Title: Sus scrofa NUDT21 (Cleavage and polyadenylation specificity factor subunit 5)

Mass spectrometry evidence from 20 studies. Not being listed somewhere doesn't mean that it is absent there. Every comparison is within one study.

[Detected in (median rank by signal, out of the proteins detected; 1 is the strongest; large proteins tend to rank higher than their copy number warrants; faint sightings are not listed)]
- pancreatic ductal organoids — #810 of 8300 (1 study)
- endometrium — #820 of 5100 (1 study)
- granulosa cells — #740 of 3100 (1 study)
- lung — #960 of 4600 (1 study)
- stomach pylorus — #840 of 3000 (1 study)
- pancreas — #1200 of 6500 (2 studies, 1000 to 1500)
- proximal colon — #910 of 3500 (1 study)
- airway leukocytes — #790 of 2400 (1 study)
- ileum — #950 of 3300 (1 study)
- duodenum — #1100 of 3500 (1 study)
- liver — #1300 of 5600 (1 study)
- lung — #890 of 2400 (1 study)
- distal colon — #1100 of 3200 (1 study)
- IPEC-J2 cells — #850 of 2000 (1 study)
- peripheral blood mononuclear cells — #1000 of 2800 (1 study)
- IPEC-J2 cells (Sus scrofa with Salmonella enterica) — #910 of 2100 (1 study)
- lung lower lobe — #1100 of 3200 (1 study)
- cecum — #1200 of 3500 (1 study)
- lung upper lobe — #1100 of 2900 (1 study)
- pituitary gland — #1800 of 6400 (1 study)
- stomach fundus — #1100 of 2400 (1 study)
- artery — #1100 of 2100 (1 study)
- breast — #1100 of 2200 (1 study)
- glomerulus — #880 of 1400 (1 study)
- longissimus dorsi muscle — #1800 of 5100 (1 study)
- jejunum — #1600 of 3500 (1 study)
- anterior pituitary cells — #2500 of 6400 (1 study)
- heart left ventricle — #2100 of 3500 (1 study)
- left ventricle — #2800 of 5000 (1 study)
- right ventricle — #2900 of 5000 (1 study)
- right atrium — #3000 of 5200 (1 study)
- left atrium — #3200 of 5200 (1 study)
- cerebral cortex — #3000 of 4600 (1 study)

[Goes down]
- longissimus dorsi muscle of large-body Lijiang pigs | 6 months vs 0 months old, large-body Lijiang pigs | 2-fold (n=3)
- longissimus dorsi muscle of small-body Lijiang pigs | 6 months vs 0 months old, small-body Lijiang pigs | 1.9-fold (n=3)